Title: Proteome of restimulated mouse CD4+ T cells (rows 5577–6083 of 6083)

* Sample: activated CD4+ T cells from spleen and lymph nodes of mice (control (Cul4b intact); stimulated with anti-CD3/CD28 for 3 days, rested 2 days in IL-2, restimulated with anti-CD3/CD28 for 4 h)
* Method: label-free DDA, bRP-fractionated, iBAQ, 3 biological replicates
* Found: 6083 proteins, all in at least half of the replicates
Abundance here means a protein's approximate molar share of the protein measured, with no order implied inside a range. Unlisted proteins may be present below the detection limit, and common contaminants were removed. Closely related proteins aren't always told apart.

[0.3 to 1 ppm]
* Aars2
* Abca7
* Abcb1b
* Abcc1
* Actr6
* Adam17
* Adnp2
* Aggf1
* Ago1
* Aifm2
* Akap1
* Akr1d1
* Alcam
* Aldh5a1
* Als2cl
* Amacr
* Ammecr1l
* Ankrd13d
* Ap4e1
* Ap5z1
* Aplf
* Ar
* Arap2
* Arhgap10
* Arhgap26
* Arhgap31
* Atg13
* Atg2a
* Atn1
* Atp11c
* Atp6v0a2
* Atr
* B3galt6
* B3GNT2
* Bbx
* Bcl6
* Bcl9
* Bcl9l
* Bicral
* Bltp1
* Bub1
* Cant1
* Capn7
* Casp8ap2
* Castor2
* Ccdc59
* Ccdc88a
* Ccdc92
* Ccne1
* Ccr7
* Ccsap
* Cd99
* Cep120
* Cep128
* Cep152
* Cep162
* Cep350
* Ckap4
* Clcc1
* Clcn3
* Clip2
* Clptm1l
* Cmtr2
* Cnst
* Cox15
* Cox7b
* Cpne2
* Csnk1g2
* Dcaf10
* Ddhd2
* Ddx28
* Ddx59
* Dhx40
* Dhx57
* Dlg3
* Dna2
* Dnmt3b
* Dop1b
* Drosha
* Dst
* Dtl
* Dus2
* Dusp11
* Dync2h1
* Eef2kmt
* Emilin2
* Enpp1
* Eogt
* Epc1
* Ercc5
* Erf
* Ero1b
* Esco1
* Fam193b
* Fam241a
* Fanca
* Fancg
* Fbxl15
* Fbxo11
* Fbxo45
* Fbxo5
* Fcho2
* Fhad1
* Fhl2
* Fignl1
* Foxj2
* Foxj3
* Fry
* Furin
* Fyttd1
* Galnt6
* Gan
* Ganc
* Gga2
* Gna11
* Golga4
* Gpat4/Gpat3
* Gpcpd1
* Gpn1
* Gpr107
* Gpsm2
* Grn
* Gstt3
* Gtpbp10
* Gtpbp2
* Gtpbp3
* Gzma
* Hexim2
* Hif1an
* Hivep2
* Hltf
* Hmbox1
* Hspa2
* Icam5
* Ifi208
* Ifngr1
* Ikzf4
* Il4r
* Il7r
* Ints15
* Ipo13
* Irf6
* Itpr1
* Itprip
* Jarid2
* Kat2a
* Kbtbd4
* Kdm5b
* Kif1c
* Klhl9/Klhl13
* Kmt2b
* Kmt2d
* Knl1
* Lactb
* Lad1
* Lingo4
* Lpin1
* Lrrc8a
* Maco1
* Man1b1
* Map3k1
* Map3k5
* Map3k8
* Mastl
* Matk
* Mbtd1
* Mcm10
* Mcm8
* Mcm9
* Med13
* Mettl18
* Mettl9
* Mfn1
* Mfn2
* Mfsd10
* Mga
* Mief1
* Mink1
* Mis18bp1
* Mlxip
* Mpnd
* Mprip
* Msantd4
* Msl2
* Mtbp
* Mtres1
* Mtrr
* Mutyh
* Myh3
* Nav1
* Ncoa7
* Ncs1
* Neil3
* Nepro
* Nfix
* Nin
* Nlrc5
* Nsun4
* Nudt18
* Oas1a
* Ofd1
* Osbpl5
* Pcbp3
* Pde2a
* Pdpr
* Peak1
* Pex16
* Phf21a
* Phykpl
* Pigb
* Pik3ap1
* Pik3c2a
* Pik3ca
* Pik3cg
* Pip5k1c
* Pla2g15
* Plin2
* Poglut2
* Postn
* Pot1
* Ppp1r35
* Prelid2
* Prepl
* Prnp
* Prorp
* Prr12
* Pstk
* Ptpn12
* Ptpre
* Pyroxd1
* Uncharacterized protein C15orf39 homolog (Q3TEI4)
* UPF0489 protein C5orf22 homolog (Q8BGC1)
* Qrsl1
* Qsox2
* R3hdm4
* Rab37
* Rad51d
* Rad54l
* Ralgapa1
* Rb1cc1
* Rbm48
* Rdh12
* Recql5
* Renbp
* Repin1
* Resf1
* Retreg1
* Rfx5
* Rilpl1
* Rmi1
* Rnf121
* Rnf138
* Rnf149
* Rrp36
* Rspry1
* Rusf1
* Sac3d1
* Samd4b
* Samd9l
* Sec14l1
* Senp6
* Serpinb1a
* Sesn2/Sesn3
* Setd1b
* Sh2b1
* Shpk
* Shprh
* Sidt2
* Sipa1l1
* Siva1
* Ska1
* Slc12a4
* Slc25a17
* Slc25a51
* Slc28a2
* Slc38a9
* Slc4a2
* Slx4ip
* Smad5
* Smg5
* Smpd1
* Snx20
* Sos1
* Spata13
* Spice1
* Ssh2
* St14
* Stk11
* Stk25
* Sun1
* Syne1
* Taf1c
* Taf2
* Taf3
* Tango6
* Taok1
* Tbc1d31
* Tbc1d8b
* Tcf12
* Tent2
* Terf1
* Tex2
* Tgfbr2
* Thada
* Thap12
* Ticrr
* Timmdc1
* Tjap1
* Tle4/Tle1/Tle2
* Tmc8
* Tmcc1
* Tmco3
* Tmem106b
* Tmem168
* Tnks1bp1
* Tnrc6c
* Top3a
* Tprn
* Trabd
* Traf4
* Trappc14
* Trim44
* Trio
* Trit1
* Trmt44
* Tsc2
* Ttc14
* Tti1
* Tti2
* Ttl
* Ttn
* Tubb2a
* Tubgcp6
* Tyw1
* Ube2j2
* Ubiad1
* Ubn2
* Ubxn2b
* Uevld
* Ugcg
* Upp1
* Usp30
* Usp34
* Uvssa
* Wdr7
* Wdr81
* Wdr90
* Wdtc1
* Wwox
* Wwp2
* Xxylt1
* Yeats2
* Zc3h12a
* Zc3h12d
* Zcchc7
* Zfp26
* Zfp292
* Zfpm1
* Zfyve26
* Zkscan1
* Zmat1
* Znf106
* Znf12
* Znf131
* Znf280d
* Znf382
* Znf431
* Znf48
* Znf526
* Znf608
* Znf609
* Znf652
* Znf672
* Znf687
* Znf691
* Znf703/Znf503
* Znf800

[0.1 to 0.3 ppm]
* Acvrl1
* Aff1
* Aff3
* Ahdc1
* Aldh1l2/Aldh1l1
* Ankib1
* Apex2
* Arhgef3
* Armcx3
* Aspm
* Asxl2
* Atp2c1
* Atp9b
* Axin1
* Bag3
* Ccnq
* Ccp110
* Cep95
* Cflar
* Cnnm3
* Cntln
* Dcaf15
* Deaf1
* Dennd1a
* Dmxl1
* E2f3
* E2f8
* Eif2ak4
* Espl1
* Exd2
* Faap100
* Fbxl20
* Fbxo42
* Fggy
* Filip1l
* Flcn
* Fnip1
* Foxm1
* Ggnbp2
* Golim4
* Gon4l
* Gpr89
* Gpsm1
* Gramd1b
* Gzf1
* Herc2
* Hgsnat
* Ice2
* Il2rb
* Iqcb1
* Irs2
* Kif18a
* Kif1b
* Lrrc14
* Lyst
* Mdm1
* Mms22l
* Mterf2
* Mybl2
* N4bp1
* Oma1
* Pde4dip
* Pdzd8
* Phf20
* Pias2
* Plxnb2
* Polh
* Ppm1j
* Rad51b
* Rad52
* Rad54b
* Rasa4
* Rbl2
* Rreb1
* Sema3g
* Slc20a1
* Smyd4
* Snx4
* Specc1l
* Stxbp1
* Sufu
* Tanc1
* Tasor2
* Tbc1d2b
* Tep1
* Tet3
* Thbs1
* Tmc6
* Tnk2
* Topors
* Traf3
* Trim35
* Tyk2
* Ubr3
* Unc93b1
* Wdr41
* Wdr62
* Wee1
* Wrn
* Zbtb33
* Zfp58/Znf112/Znf235
* Zfyve1
* Zhx2
* Zranb3
* Zswim8

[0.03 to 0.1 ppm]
* Adcy7
* Arhgap42
* Asxl1
* Brca2
* Ccdc71
* Cep68
* Depdc5
* Dhx32
* Fbxl3
* Heatr5a
* Ift140
* Itsn1
* Klhl11
* Kmt2e/Setd5
* Man2a2
* Mib2
* Nek1
* Pikfyve
* Pitpnm2
* Rtel1
* Tnrc6a
* Usp46/Usp12

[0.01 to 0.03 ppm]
* Fmnl3
* Synpo
* Zfp3